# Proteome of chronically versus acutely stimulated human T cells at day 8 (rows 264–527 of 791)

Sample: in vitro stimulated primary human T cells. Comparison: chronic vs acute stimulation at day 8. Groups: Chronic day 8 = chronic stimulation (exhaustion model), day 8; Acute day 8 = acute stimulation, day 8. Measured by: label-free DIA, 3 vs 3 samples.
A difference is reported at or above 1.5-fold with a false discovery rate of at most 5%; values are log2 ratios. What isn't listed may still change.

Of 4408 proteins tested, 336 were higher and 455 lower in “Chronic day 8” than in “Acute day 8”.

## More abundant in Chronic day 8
Gene,Description,Log2 ratio
PPIF,"Peptidyl-prolyl cis-trans isomerase F, mitochondrial",+1.3
MTX1,Metaxin-1,+1.3
MCAT,"Malonyl-CoA-acyl carrier protein transacylase, mitochondrial",+1.3
SEMA4A,Semaphorin-4A,+1.2
TIMM21,Mitochondrial import inner membrane translocase subunit Tim21,+1.2
HPDL,4-hydroxyphenylpyruvate dioxygenase-like protein,+1.2
TIMM44,Mitochondrial import inner membrane translocase subunit TIM44,+1.2
SFXN3,Sideroflexin-3,+1.2
NLN,"Neurolysin, mitochondrial",+1.2
ECSIT,"Evolutionarily conserved signaling intermediate in Toll pathway, mitochondrial",+1.2
PHF6,PHD finger protein 6,+1.2
TRMT5,tRNA (guanine(37)-N(1))-methyltransferase,+1.2
SFXN1,Sideroflexin-1,+1.2
DCUN1D5,DCN1-like protein 5,+1.2
PSMB6,Proteasome subunit beta type-6,+1.2
ACSL1,Long-chain-fatty-acid--CoA ligase 1,+1.2
HSPD1,"60 kDa heat shock protein, mitochondrial",+1.2
SMARCA5,SWI/SNF-related matrix-associated actin-dependent regulator of chromatin subfamily A member 5,+1.2
MYBBP1A,Myb-binding protein 1A,+1.2
PPAT,Amidophosphoribosyltransferase,+1.2
NOP16,Nucleolar protein 16,+1.2
WDR4,tRNA (guanine-N(7)-)-methyltransferase non-catalytic subunit WDR4,+1.1
PALS2,Protein PALS2,+1.1
FKBP11,Peptidyl-prolyl cis-trans isomerase FKBP11,+1.1
NDUFAF2,NADH dehydrogenase [ubiquinone] 1 alpha subcomplex assembly factor 2,+1.1
TFAM,"Transcription factor A, mitochondrial",+1.1
ACSL4,Long-chain-fatty-acid--CoA ligase 4,+1.1
CISD1,CDGSH iron-sulfur domain-containing protein 1,+1.1
PMPCA,Mitochondrial-processing peptidase subunit alpha,+1.1
ITPR1,"Inositol 1,4,5-trisphosphate-gated calcium channel ITPR1",+1.1
PCK2,"Phosphoenolpyruvate carboxykinase [GTP], mitochondrial",+1.1
ATAD3B,ATPase family AAA domain-containing protein 3B,+1.1
CELF1,CUGBP Elav-like family member 1,+1.1
OAS3,2'-5'-oligoadenylate synthase 3,+1.1
PSAT1,Phosphoserine aminotransferase,+1.1
SLC27A2,Long-chain fatty acid transport protein 2,+1.1
TOP2A,DNA topoisomerase 2-alpha,+1.1
TOMM40,Mitochondrial import receptor subunit TOM40 homolog,+1.1
CLUH,Clustered mitochondria protein homolog,+1.1
POFUT1,GDP-fucose protein O-fucosyltransferase 1,+1.1
UBR5,E3 ubiquitin-protein ligase UBR5,+1.1
TFB1M,"Dimethyladenosine transferase 1, mitochondrial",+1.1
GK,Glycerol kinase,+1.1
POLR1C,DNA-directed RNA polymerases I and III subunit RPAC1,+1.1
ACACA,Acetyl-CoA carboxylase 1,+1.1
PUS7,Pseudouridylate synthase 7 homolog,+1.1
MTHFD2,"Bifunctional methylenetetrahydrofolate dehydrogenase/cyclohydrolase, mitochondrial",+1.1
VDAC1,Non-selective voltage-gated ion channel VDAC1,+1.1
ABCB10,"ATP-binding cassette sub-family B member 10, mitochondrial",+1.1
EMC7,Endoplasmic reticulum membrane protein complex subunit 7,+1.0
GPHN,Gephyrin,+1.0
EIF2AK2,"Interferon-induced, double-stranded RNA-activated protein kinase",+1.0
HNRNPC,Heterogeneous nuclear ribonucleoproteins C1/C2,+1.0
EEF1D,Elongation factor 1-delta,+1.0
ME2,"NAD-dependent malic enzyme, mitochondrial",+1.0
WARS1,"Tryptophan--tRNA ligase, cytoplasmic",+1.0
TOMM34,Mitochondrial import receptor subunit TOM34,+1.0
PDCL,Phosducin-like protein,+1.0
MRPL11,Large ribosomal subunit protein uL11m,+1.0
PMPCB,Mitochondrial-processing peptidase subunit beta,+1.0
TATDN1,Deoxyribonuclease TATDN1,+1.0
TIMM50,Mitochondrial import inner membrane translocase subunit TIM50,+1.0
TRAF1,TNF receptor-associated factor 1,+1.0
TARS2,"Threonine--tRNA ligase, mitochondrial",+1.0
TTC27,Tetratricopeptide repeat protein 27,+1.0
GTPBP4,GTP-binding protein 4,+1.0
SYNGR2,Synaptogyrin-2,+1.0
LONP1,"Lon protease homolog, mitochondrial",+1.0
TMED4,Transmembrane emp24 domain-containing protein 4,+1.0
RABGGTB,Geranylgeranyl transferase type-2 subunit beta,+1.0
ITM2C,Integral membrane protein 2C,+1.0
YBX3,Y-box-binding protein 3,+1.0
EMC4,ER membrane protein complex subunit 4,+1.0
CORO1C,Coronin-1C,+1.0
PSMB7,Proteasome subunit beta type-7,+1.0
SPOUT1,28S rRNA (uridine-N(3))-methyltransferase,+1.0
LYAR,Cell growth-regulating nucleolar protein,+1.0
LACTB,"Serine beta-lactamase-like protein LACTB, mitochondrial",+1.0
NUMA1,Nuclear mitotic apparatus protein 1,+1.0
PHB2,Prohibitin-2,+1.0
DDX18,ATP-dependent RNA helicase DDX18,+1.0
VDAC2,Non-selective voltage-gated ion channel VDAC2,+1.0
UCK2,Uridine-cytidine kinase 2,+1.0
OTUD6B,Deubiquitinase OTUD6B,+1.0
RIF1,Telomere-associated protein RIF1,+1.0
SRPRA,Signal recognition particle receptor subunit alpha,+1.0
HSPA9,"Stress-70 protein, mitochondrial",+1.0
NFKB2,Nuclear factor NF-kappa-B p100 subunit,+0.9
SHMT2,"Serine hydroxymethyltransferase, mitochondrial",+0.9
SRRM2,Serine/arginine repetitive matrix protein 2,+0.9
SUPV3L1,"ATP-dependent RNA helicase SUPV3L1, mitochondrial",+0.9
PRMT5,Protein arginine N-methyltransferase 5,+0.9
ENO2,Gamma-enolase,+0.9
YARS2,"Tyrosine--tRNA ligase, mitochondrial",+0.9
GTF3C4,General transcription factor 3C polypeptide 4,+0.9
EXOSC7,Exosome complex component RRP42,+0.9
DLAT,"Dihydrolipoyllysine-residue acetyltransferase component of pyruvate dehydrogenase complex, mitochondrial",+0.9
STOML2,"Stomatin-like protein 2, mitochondrial",+0.9
KIF2A,Kinesin-like protein KIF2A,+0.9
RBM26,RNA-binding protein 26,+0.9
SERPINB1,Leukocyte elastase inhibitor,+0.9
SON,Protein SON,+0.9
LMAN1,Protein ERGIC-53,+0.9
CAND1,Cullin-associated NEDD8-dissociated protein 1,+0.9
NOMO2,BOS complex subunit NOMO2,+0.9
STARD9,StAR-related lipid transfer protein 9,+0.9
DDX47,Probable ATP-dependent RNA helicase DDX47,+0.9
WDR5,WD repeat-containing protein 5,+0.9
SRPRB,Signal recognition particle receptor subunit beta,+0.9
TOP1,DNA topoisomerase 1,+0.9
HSPH1,Heat shock protein 105 kDa,+0.9
GEMIN5,Gem-associated protein 5,+0.9
BZW2,eIF5-mimic protein 1,+0.9
TOMM70,Mitochondrial import receptor subunit TOM70,+0.9
PGAM5,"Serine/threonine-protein phosphatase PGAM5, mitochondrial",+0.9
ABCD3,ATP-binding cassette sub-family D member 3,+0.9
GARS1,Glycine--tRNA ligase,+0.9
OPA1,"Dynamin-like GTPase OPA1, mitochondrial",+0.9
GHITM,Growth hormone-inducible transmembrane protein,+0.9
TBL2,Transducin beta-like protein 2,+0.9
RDH11,Retinol dehydrogenase 11,+0.9
EIF2D,Eukaryotic translation initiation factor 2D,+0.9
IWS1,Protein IWS1 homolog,+0.9
ACOX1,Peroxisomal acyl-coenzyme A oxidase 1,+0.9
ATP2B1,Plasma membrane calcium-transporting ATPase 1,+0.9
NSUN5,28S rRNA (cytosine-C(5))-methyltransferase,+0.9
LSG1,Large subunit GTPase 1 homolog,+0.9
SLC27A4,Long-chain fatty acid transport protein 4,+0.9
FECH,"Ferrochelatase, mitochondrial",+0.8
OAT,"Ornithine aminotransferase, mitochondrial",+0.8
LARP4,La-related protein 4,+0.8
EIF2A,Eukaryotic translation initiation factor 2A,+0.8

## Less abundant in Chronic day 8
Symbol,Protein name,Log2 ratio
APOL3,Apolipoprotein L3,-1.7
NOSIP,Nitric oxide synthase-interacting protein,-1.7
RASSF2,Ras association domain-containing protein 2,-1.7
RAC2,Ras-related C3 botulinum toxin substrate 2,-1.7
CHMP7,Charged multivesicular body protein 7,-1.7
AGAP2,"Arf-GAP with GTPase, ANK repeat and PH domain-containing protein 2",-1.7
CTSS,Cathepsin S,-1.7
ITCH,E3 ubiquitin-protein ligase Itchy homolog,-1.7
PECAM1,Platelet endothelial cell adhesion molecule,-1.7
LMNB1,Lamin-B1,-1.7
JAK1,Tyrosine-protein kinase JAK1,-1.6
LCK,Tyrosine-protein kinase Lck,-1.6
ARHGAP25,Rho GTPase-activating protein 25,-1.6
MFGE8,Lactadherin,-1.6
FLNB,Filamin-B,-1.6
TRADD,Tumor necrosis factor receptor type 1-associated DEATH domain protein,-1.6
DOK2,Docking protein 2,-1.6
APOBR,Apolipoprotein B receptor,-1.6
SLC44A2,Choline transporter-like protein 2,-1.6
TBCC,Tubulin-specific chaperone C,-1.6
CHMP2A,Charged multivesicular body protein 2a,-1.6
IKZF3,Zinc finger protein Aiolos,-1.6
CD8A,T-cell surface glycoprotein CD8 alpha chain,-1.6
ITGAL,Integrin alpha-L,-1.6
STAT4,Signal transducer and activator of transcription 4,-1.6
CAPN2,Calpain-2 catalytic subunit,-1.6
RNF213,E3 ubiquitin-protein ligase RNF213,-1.6
ARHGDIB,Rho GDP-dissociation inhibitor 2,-1.6
CEP55,Centrosomal protein of 55 kDa,-1.6
AIDA,"Axin interactor, dorsalization-associated protein",-1.6
RENBP,N-acylglucosamine 2-epimerase,-1.6
NDUFA7,NADH dehydrogenase [ubiquinone] 1 alpha subcomplex subunit 7,-1.5
TBC1D10C,Carabin,-1.5
LGALS3BP,Galectin-3-binding protein,-1.5
TMX4,Thioredoxin-related transmembrane protein 4,-1.5
FLCN,Folliculin,-1.5
NIBAN2,Protein Niban 2,-1.5
FMNL1,Formin-like protein 1,-1.5
BAX,Apoptosis regulator BAX,-1.5
PPIL2,RING-type E3 ubiquitin-protein ligase PPIL2,-1.5
NFKB1,Nuclear factor NF-kappa-B p105 subunit,-1.5
ERAP2,Endoplasmic reticulum aminopeptidase 2,-1.5
PTPRC,Receptor-type tyrosine-protein phosphatase C,-1.5
RHEB,GTP-binding protein Rheb,-1.5
CASP3,Caspase-3,-1.5
CASP2,Caspase-2,-1.5
SAMD9,Sterile alpha motif domain-containing protein 9,-1.5
STK4,Serine/threonine-protein kinase 4,-1.5
UBQLN2,Ubiquilin-2,-1.4
AP1G2,AP-1 complex subunit gamma-like 2,-1.4
WDR44,WD repeat-containing protein 44,-1.4
RAP2B,Ras-related protein Rap-2b,-1.4
CAMK4,Calcium/calmodulin-dependent protein kinase type IV,-1.4
STOM,Stomatin,-1.4
ATP2A3,Sarcoplasmic/endoplasmic reticulum calcium ATPase 3,-1.4
INF2,Inverted formin-2,-1.4
NUCB2,Nucleobindin-2,-1.4
NIBAN1,Protein Niban 1,-1.4
AP1S2,AP-1 complex subunit sigma-2,-1.4
HSD17B11,Estradiol 17-beta-dehydrogenase 11,-1.4
ALDH16A1,Aldehyde dehydrogenase family 16 member A1,-1.4
ETS1,Protein C-ets-1,-1.4
TES,Testin,-1.4
VPS4B,Vacuolar protein sorting-associated protein 4B,-1.4
EVL,Ena/VASP-like protein,-1.4
SPTAN1,"Spectrin alpha chain, non-erythrocytic 1",-1.4
PPP2R5C,Serine/threonine-protein phosphatase 2A 56 kDa regulatory subunit gamma isoform,-1.4
SYNE3,Nesprin-3,-1.4
NDUFA4,Cytochrome c oxidase subunit NDUFA4,-1.4
ARHGAP30,Rho GTPase-activating protein 30,-1.4
PTP4A2,Protein tyrosine phosphatase type IVA 2,-1.4
PIP4K2B,Phosphatidylinositol 5-phosphate 4-kinase type-2 beta,-1.4
BIN1,Myc box-dependent-interacting protein 1,-1.4
SFN,14-3-3 protein sigma,-1.4
CAPN1,Calpain-1 catalytic subunit,-1.4
APBB1IP,Amyloid beta A4 precursor protein-binding family B member 1-interacting protein,-1.4
PRKCH,Protein kinase C eta type,-1.4
PARP14,Protein mono-ADP-ribosyltransferase PARP14,-1.4
TTC39C,Tetratricopeptide repeat protein 39C,-1.4
MITD1,MIT domain-containing protein 1,-1.3
CASP6,Caspase-6,-1.3
ITGB7,Integrin beta-7,-1.3
H1-10,Histone H1.10,-1.3
SPTBN1,"Spectrin beta chain, non-erythrocytic 1",-1.3
STAT1,Signal transducer and activator of transcription 1-alpha/beta,-1.3
ESYT1,Extended synaptotagmin-1,-1.3
SEPTIN1,Septin-1,-1.3
IFITM1,Interferon-induced transmembrane protein 1,-1.3
FLOT2,Flotillin-2,-1.3
ARPC5,Actin-related protein 2/3 complex subunit 5,-1.3
MYO18A,Unconventional myosin-XVIIIa,-1.3
COTL1,Coactosin-like protein,-1.3
PRKCQ,Protein kinase C theta type,-1.3
RABGAP1,Rab GTPase-activating protein 1,-1.3
ACTN4,Alpha-actinin-4,-1.3
RNF149,E3 ubiquitin-protein ligase RNF149,-1.3
SPN,Leukosialin,-1.3
SNX3,Sorting nexin-3,-1.3
ANXA2,Annexin A2,-1.3
MVP,Major vault protein,-1.3
RPS6KA3,Ribosomal protein S6 kinase alpha-3,-1.3
TRIM21,E3 ubiquitin-protein ligase TRIM21,-1.3
DNAJC8,DnaJ homolog subfamily C member 8,-1.3
ABR,Active breakpoint cluster region-related protein,-1.3
UBA6,Ubiquitin-like modifier-activating enzyme 6,-1.3
GBP1,Guanylate-binding protein 1,-1.3
RB1,Retinoblastoma-associated protein,-1.3
CD47,Leukocyte surface antigen CD47,-1.3
TRPV2,Transient receptor potential cation channel subfamily V member 2,-1.2
CLEC2B,C-type lectin domain family 2 member B,-1.2
ARHGAP1,Rho GTPase-activating protein 1,-1.2
SASH3,SAM and SH3 domain-containing protein 3,-1.2
PIP4K2A,Phosphatidylinositol 5-phosphate 4-kinase type-2 alpha,-1.2
CASP8,Caspase-8,-1.2
FLI1,Friend leukemia integration 1 transcription factor,-1.2
PCYT2,Ethanolamine-phosphate cytidylyltransferase,-1.2
HMGB2,High mobility group protein B2,-1.2
ADAM10,Disintegrin and metalloproteinase domain-containing protein 10,-1.2
LY75,Lymphocyte antigen 75,-1.2
WASF2,Actin-binding protein WASF2,-1.2
PCYT1A,Choline-phosphate cytidylyltransferase A,-1.2
SH3BGRL3,SH3 domain-binding glutamic acid-rich-like protein 3,-1.2
STAT2,Signal transducer and activator of transcription 2,-1.2
VPS18,Vacuolar protein sorting-associated protein 18 homolog,-1.2
NNT,"NAD(P) transhydrogenase, mitochondrial",-1.2
TPP2,Tripeptidyl-peptidase 2,-1.2
CTSD,Cathepsin D,-1.2
ARHGAP4,Rho GTPase-activating protein 4,-1.2
CD3D,T-cell surface glycoprotein CD3 delta chain,-1.2
AHNAK,Neuroblast differentiation-associated protein AHNAK,-1.2
UHRF1,E3 ubiquitin-protein ligase UHRF1,-1.2
LANCL2,LanC-like protein 2,-1.2